Title: Protein abundance in human UM-UC-3 bladder carcinoma cells carrying a control shRNA [1-112 of 5159]

UM-UC-3 is an established human urinary bladder carcinoma cell line. These cells carry a non-targeting control shRNA and serve as the reference for cells in which XIAP is knocked down. XIAP is a member of the inhibitor-of-apoptosis family whose RING domain gives it ubiquitin E3 ligase activity. The study proposes that XIAP marks the m6A RNA reader YTHDC1 for proteasomal degradation.

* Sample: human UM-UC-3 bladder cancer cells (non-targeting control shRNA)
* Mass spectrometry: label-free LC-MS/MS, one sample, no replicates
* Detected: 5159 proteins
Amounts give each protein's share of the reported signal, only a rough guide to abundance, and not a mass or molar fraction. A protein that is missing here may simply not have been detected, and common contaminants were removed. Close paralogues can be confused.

{"Rank": 1, "Gene name": "VIM", "Accession": "P08670", "Name": "Vimentin", "Amount (%)": 2.7}
{"Rank": 2, "Gene name": "ACTB", "Accession": "P60709", "Name": "Actin, cytoplasmic 1", "Amount (%)": 2.1}
{"Rank": 3, "Gene name": "EEF1A1", "Accession": "P68104", "Name": "Elongation factor 1-alpha 1", "Amount (%)": 1.7}
{"Rank": 4, "Gene name": "HSP90AB1", "Accession": "P08238", "Name": "Heat shock protein HSP 90-beta", "Amount (%)": 1.5}
{"Rank": 5, "Gene name": "ANXA2", "Accession": "P07355", "Name": "Annexin A2", "Amount (%)": 1.4}
{"Rank": 6, "Gene name": "GAPDH", "Accession": "P04406", "Name": "Glyceraldehyde-3-phosphate dehydrogenase", "Amount (%)": 1.3}
{"Rank": 7, "Gene name": "TUBB", "Accession": "P07437", "Name": "Tubulin beta chain", "Amount (%)": 1.3}
{"Rank": 8, "Gene name": "H4C1", "Accession": "P62805", "Name": "Histone H4", "Amount (%)": 1.1}
{"Rank": 9, "Gene name": "HSPA8", "Accession": "P11142", "Name": "Heat shock cognate 71 kDa protein", "Amount (%)": 1.1}
{"Rank": 10, "Gene name": "TUBA1C", "Accession": "Q9BQE3", "Name": "Tubulin alpha-1C chain", "Amount (%)": 1}
{"Rank": 11, "Gene name": "EEF2", "Accession": "P13639", "Name": "Elongation factor 2", "Amount (%)": 0.85}
{"Rank": 12, "Gene name": "PLEC", "Accession": "Q15149", "Name": "Plectin", "Amount (%)": 0.84}
{"Rank": 13, "Gene name": "H2AC20", "Accession": "Q16777", "Name": "Histone H2A type 2-C", "Amount (%)": 0.84}
{"Rank": 14, "Gene name": "PKM", "Accession": "P14618", "Name": "Pyruvate kinase PKM", "Amount (%)": 0.78}
{"Rank": 15, "Gene name": "ENO1", "Accession": "P06733", "Name": "Alpha-enolase", "Amount (%)": 0.76}
{"Rank": 16, "Gene name": "AHNAK", "Accession": "Q09666", "Name": "Neuroblast differentiation-associated protein AHNAK", "Amount (%)": 0.76}
{"Rank": 17, "Gene name": "YWHAE", "Accession": "P62258", "Name": "14-3-3 protein epsilon", "Amount (%)": 0.76}
{"Rank": 18, "Gene name": "LDHA", "Accession": "P00338", "Name": "L-lactate dehydrogenase A chain", "Amount (%)": 0.69}
{"Rank": 19, "Gene name": "FLNA", "Accession": "P21333", "Name": "Filamin-A", "Amount (%)": 0.66}
{"Rank": 20, "Gene name": "PPIA", "Accession": "P62937", "Name": "Peptidyl-prolyl cis-trans isomerase A", "Amount (%)": 0.59}
{"Rank": 21, "Gene name": "H3C1", "Accession": "P68431", "Name": "Histone H3.1", "Amount (%)": 0.59}
{"Rank": 22, "Gene name": "NPM1", "Accession": "P06748", "Name": "Nucleophosmin", "Amount (%)": 0.56}
{"Rank": 23, "Gene name": "CSE1L", "Accession": "P55060", "Name": "Exportin-2", "Amount (%)": 0.53}
{"Rank": 24, "Gene name": "LDHB", "Accession": "P07195", "Name": "L-lactate dehydrogenase B chain", "Amount (%)": 0.53}
{"Rank": 25, "Gene name": "HNRNPA1", "Accession": "P09651", "Name": "Heterogeneous nuclear ribonucleoprotein A1", "Amount (%)": 0.47}
{"Rank": 26, "Gene name": "MYH9", "Accession": "P35579", "Name": "Myosin-9", "Amount (%)": 0.47}
{"Rank": 27, "Gene name": "HSPD1", "Accession": "P10809", "Name": "60 kDa heat shock protein, mitochondrial", "Amount (%)": 0.44}
{"Rank": 28, "Gene name": "EIF4A1", "Accession": "P60842", "Name": "Eukaryotic initiation factor 4A-I", "Amount (%)": 0.42}
{"Rank": 29, "Gene name": "EIF5A", "Accession": "P63241", "Name": "Eukaryotic translation initiation factor 5A-1", "Amount (%)": 0.41}
{"Rank": 30, "Gene name": "TPI1", "Accession": "P60174", "Name": "Triosephosphate isomerase", "Amount (%)": 0.4}
{"Rank": 31, "Gene name": "NCL", "Accession": "P19338", "Name": "Nucleolin", "Amount (%)": 0.4}
{"Rank": 32, "Gene name": "PRDX1", "Accession": "Q06830", "Name": "Peroxiredoxin-1", "Amount (%)": 0.39}
{"Rank": 33, "Gene name": "MSN", "Accession": "P26038", "Name": "Moesin", "Amount (%)": 0.39}
{"Rank": 34, "Gene name": "HSP90AA1", "Accession": "P07900", "Name": "Heat shock protein HSP 90-alpha", "Amount (%)": 0.39}
{"Rank": 35, "Gene name": "PRKDC", "Accession": "P78527", "Name": "DNA-dependent protein kinase catalytic subunit", "Amount (%)": 0.38}
{"Rank": 36, "Gene name": "EEF1G", "Accession": "P26641", "Name": "Elongation factor 1-gamma", "Amount (%)": 0.38}
{"Rank": 37, "Gene name": "H2BC18", "Accession": "Q5QNW6", "Name": "Histone H2B type 2-F", "Amount (%)": 0.37}
{"Rank": 38, "Gene name": "PFN1", "Accession": "P07737", "Name": "Profilin-1", "Amount (%)": 0.37}
{"Rank": 39, "Gene name": "HNRNPA2B1", "Accession": "P22626", "Name": "Heterogeneous nuclear ribonucleoproteins A2/B1", "Amount (%)": 0.35}
{"Rank": 40, "Gene name": "YWHAZ", "Accession": "P63104", "Name": "14-3-3 protein zeta/delta", "Amount (%)": 0.35}
{"Rank": 41, "Gene name": "DYNC1H1", "Accession": "Q14204", "Name": "Cytoplasmic dynein 1 heavy chain 1", "Amount (%)": 0.34}
{"Rank": 42, "Gene name": "FASN", "Accession": "P49327", "Name": "Fatty acid synthase", "Amount (%)": 0.33}
{"Rank": 43, "Gene name": "HSPA9", "Accession": "P38646", "Name": "Stress-70 protein, mitochondrial", "Amount (%)": 0.33}
{"Rank": 44, "Gene name": "LMNA", "Accession": "P02545", "Name": "Prelamin-A/C", "Amount (%)": 0.32}
{"Rank": 45, "Gene name": "ATP5F1A", "Accession": "P25705", "Name": "ATP synthase F(1) complex subunit alpha, mitochondrial", "Amount (%)": 0.32}
{"Rank": 46, "Gene name": "CCT8", "Accession": "P50990", "Name": "T-complex protein 1 subunit theta", "Amount (%)": 0.3}
{"Rank": 47, "Gene name": "LGALS1", "Accession": "P09382", "Name": "Galectin-1", "Amount (%)": 0.3}
{"Rank": 48, "Gene name": "ATP5F1B", "Accession": "P06576", "Name": "ATP synthase F(1) complex subunit beta, mitochondrial", "Amount (%)": 0.29}
{"Rank": 49, "Gene name": "RACK1", "Accession": "P63244", "Name": "Small ribosomal subunit protein RACK1", "Amount (%)": 0.28}
{"Rank": 50, "Gene name": "SLC25A5", "Accession": "P05141", "Name": "ADP/ATP translocase 2", "Amount (%)": 0.28}
{"Rank": 51, "Gene name": "CFL1", "Accession": "P23528", "Name": "Cofilin-1", "Amount (%)": 0.28}
{"Rank": 52, "Gene name": "RPS3", "Accession": "P23396", "Name": "Small ribosomal subunit protein uS3", "Amount (%)": 0.27}
{"Rank": 53, "Gene name": "NME1", "Accession": "P15531", "Name": "Nucleoside diphosphate kinase A", "Amount (%)": 0.26}
{"Rank": 54, "Gene name": "CLTC", "Accession": "Q00610", "Name": "Clathrin heavy chain 1", "Amount (%)": 0.26}
{"Rank": 55, "Gene name": "PPIB", "Accession": "P23284", "Name": "Peptidyl-prolyl cis-trans isomerase B", "Amount (%)": 0.26}
{"Rank": 56, "Gene name": "HNRNPU", "Accession": "Q00839", "Name": "Heterogeneous nuclear ribonucleoprotein U", "Amount (%)": 0.26}
{"Rank": 57, "Gene name": "HSP90B1", "Accession": "P14625", "Name": "Endoplasmin", "Amount (%)": 0.25}
{"Rank": 58, "Gene name": "ACTN4", "Accession": "O43707", "Name": "Alpha-actinin-4", "Amount (%)": 0.25}
{"Rank": 59, "Gene name": "PABPC1", "Accession": "P11940", "Name": "Polyadenylate-binding protein 1", "Amount (%)": 0.25}
{"Rank": 60, "Gene name": "ANXA1", "Accession": "P04083", "Name": "Annexin A1", "Amount (%)": 0.25}
{"Rank": 61, "Gene name": "ALDOA", "Accession": "P04075", "Name": "Fructose-bisphosphate aldolase A", "Amount (%)": 0.25}
{"Rank": 62, "Gene name": "RAN", "Accession": "P62826", "Name": "GTP-binding nuclear protein Ran", "Amount (%)": 0.24}
{"Rank": 63, "Gene name": "RPS4X", "Accession": "P62701", "Name": "Small ribosomal subunit protein eS4, X isoform", "Amount (%)": 0.23}
{"Rank": 64, "Gene name": "CCT5", "Accession": "P48643", "Name": "T-complex protein 1 subunit epsilon", "Amount (%)": 0.22}
{"Rank": 65, "Gene name": "RPL6", "Accession": "Q02878", "Name": "Large ribosomal subunit protein eL6", "Amount (%)": 0.22}
{"Rank": 66, "Gene name": "VCP", "Accession": "P55072", "Name": "Transitional endoplasmic reticulum ATPase", "Amount (%)": 0.22}
{"Rank": 67, "Gene name": "HNRNPK", "Accession": "P61978", "Name": "Heterogeneous nuclear ribonucleoprotein K", "Amount (%)": 0.21}
{"Rank": 68, "Gene name": "PA2G4", "Accession": "Q9UQ80", "Name": "Proliferation-associated protein 2G4", "Amount (%)": 0.21}
{"Rank": 69, "Gene name": "FLNB", "Accession": "O75369", "Name": "Filamin-B", "Amount (%)": 0.21}
{"Rank": 70, "Gene name": "RPS3A", "Accession": "P61247", "Name": "Small ribosomal subunit protein eS1", "Amount (%)": 0.21}
{"Rank": 71, "Gene name": "RPL4", "Accession": "P36578", "Name": "Large ribosomal subunit protein uL4", "Amount (%)": 0.2}
{"Rank": 72, "Gene name": "PGK1", "Accession": "P00558", "Name": "Phosphoglycerate kinase 1", "Amount (%)": 0.2}
{"Rank": 73, "Gene name": "CCT2", "Accession": "P78371", "Name": "T-complex protein 1 subunit beta", "Amount (%)": 0.2}
{"Rank": 74, "Gene name": "STIP1", "Accession": "P31948", "Name": "Stress-induced-phosphoprotein 1", "Amount (%)": 0.2}
{"Rank": 75, "Gene name": "SFPQ", "Accession": "P23246", "Name": "Splicing factor, proline- and glutamine-rich", "Amount (%)": 0.2}
{"Rank": 76, "Gene name": "VDAC1", "Accession": "P21796", "Name": "Non-selective voltage-gated ion channel VDAC1", "Amount (%)": 0.2}
{"Rank": 77, "Gene name": "CCT3", "Accession": "P49368", "Name": "T-complex protein 1 subunit gamma", "Amount (%)": 0.2}
{"Rank": 78, "Gene name": "RPS9", "Accession": "P46781", "Name": "Small ribosomal subunit protein uS4", "Amount (%)": 0.19}
{"Rank": 79, "Gene name": "TCP1", "Accession": "P17987", "Name": "T-complex protein 1 subunit alpha", "Amount (%)": 0.19}
{"Rank": 80, "Gene name": "CALR", "Accession": "P27797", "Name": "Calreticulin", "Amount (%)": 0.19}
{"Rank": 81, "Gene name": "EEF1D", "Accession": "P29692", "Name": "Elongation factor 1-delta", "Amount (%)": 0.19}
{"Rank": 82, "Gene name": "RPS18", "Accession": "P62269", "Name": "Small ribosomal subunit protein uS13", "Amount (%)": 0.18}
{"Rank": 83, "Gene name": "CCT4", "Accession": "P50991", "Name": "T-complex protein 1 subunit delta", "Amount (%)": 0.18}
{"Rank": 84, "Gene name": "ACTL6A", "Accession": "O96019", "Name": "Actin-like protein 6A", "Amount (%)": 0.18}
{"Rank": 85, "Gene name": "DDX21", "Accession": "Q9NR30", "Name": "Nucleolar RNA helicase 2", "Amount (%)": 0.18}
{"Rank": 86, "Gene name": "HSPA4", "Accession": "P34932", "Name": "Heat shock 70 kDa protein 4", "Amount (%)": 0.18}
{"Rank": 87, "Gene name": "HNRNPH1", "Accession": "P31943", "Name": "Heterogeneous nuclear ribonucleoprotein H", "Amount (%)": 0.18}
{"Rank": 88, "Gene name": "CCT6A", "Accession": "P40227", "Name": "T-complex protein 1 subunit zeta", "Amount (%)": 0.18}
{"Rank": 89, "Gene name": "RPS27A", "Accession": "P62979", "Name": "Ubiquitin-ribosomal protein eS31 fusion protein", "Amount (%)": 0.17}
{"Rank": 90, "Gene name": "VCL", "Accession": "P18206", "Name": "Vinculin", "Amount (%)": 0.17}
{"Rank": 91, "Gene name": "SH3GLB1", "Accession": "Q9Y371", "Name": "Endophilin-B1", "Amount (%)": 0.17}
{"Rank": 92, "Gene name": "GDI2", "Accession": "P50395", "Name": "Rab GDP dissociation inhibitor beta", "Amount (%)": 0.17}
{"Rank": 93, "Gene name": "DDX17", "Accession": "Q92841", "Name": "Probable ATP-dependent RNA helicase DDX17", "Amount (%)": 0.17}
{"Rank": 94, "Gene name": "TPM4", "Accession": "P67936", "Name": "Tropomyosin alpha-4 chain", "Amount (%)": 0.17}
{"Rank": 95, "Gene name": "RPS2", "Accession": "P15880", "Name": "Small ribosomal subunit protein uS5", "Amount (%)": 0.17}
{"Rank": 96, "Gene name": "RPS16", "Accession": "P62249", "Name": "Small ribosomal subunit protein uS9", "Amount (%)": 0.16}
{"Rank": 97, "Gene name": "HSPE1", "Accession": "P61604", "Name": "10 kDa heat shock protein, mitochondrial", "Amount (%)": 0.16}
{"Rank": 98, "Gene name": "RPS19", "Accession": "P39019", "Name": "Small ribosomal subunit protein eS19", "Amount (%)": 0.16}
{"Rank": 99, "Gene name": "TSNAX", "Accession": "Q99598", "Name": "Translin-associated protein X", "Amount (%)": 0.16}
{"Rank": 100, "Gene name": "RPL3", "Accession": "P39023", "Name": "Large ribosomal subunit protein uL3", "Amount (%)": 0.16}
{"Rank": 101, "Gene name": "MDH2", "Accession": "P40926", "Name": "Malate dehydrogenase, mitochondrial", "Amount (%)": 0.16}
{"Rank": 102, "Gene name": "HNRNPM", "Accession": "P52272", "Name": "Heterogeneous nuclear ribonucleoprotein M", "Amount (%)": 0.16}
{"Rank": 103, "Gene name": "ANXA5", "Accession": "P08758", "Name": "Annexin A5", "Amount (%)": 0.16}
{"Rank": 104, "Gene name": "CANX", "Accession": "P27824", "Name": "Calnexin", "Amount (%)": 0.16}
{"Rank": 105, "Gene name": "KPNB1", "Accession": "Q14974", "Name": "Importin subunit beta-1", "Amount (%)": 0.15}
{"Rank": 106, "Gene name": "HNRNPC", "Accession": "P07910", "Name": "Heterogeneous nuclear ribonucleoproteins C1/C2", "Amount (%)": 0.15}
{"Rank": 107, "Gene name": "RPSA", "Accession": "P08865", "Name": "Small ribosomal subunit protein uS2", "Amount (%)": 0.15}
{"Rank": 108, "Gene name": "YWHAQ", "Accession": "P27348", "Name": "14-3-3 protein theta", "Amount (%)": 0.15}
{"Rank": 109, "Gene name": "H1-4", "Accession": "P10412", "Name": "Histone H1.4", "Amount (%)": 0.15}
{"Rank": 110, "Gene name": "MYOF", "Accession": "Q9NZM1", "Name": "Myoferlin", "Amount (%)": 0.15}
{"Rank": 111, "Gene name": "CCT7", "Accession": "Q99832", "Name": "T-complex protein 1 subunit eta", "Amount (%)": 0.15}
{"Rank": 112, "Gene name": "SPTAN1", "Accession": "Q13813", "Name": "Spectrin alpha chain, non-erythrocytic 1", "Amount (%)": 0.15}

Vimentin ranks first, ahead of cytoplasmic actin, which fits the mesenchymal-like character of this bladder cancer line. The rest of the top is typical of a proliferating cultured cell: glycolytic enzymes (GAPDH, PKM, ENO1, LDHA, TPI1), chaperones, translation elongation factors, tubulins and core histones.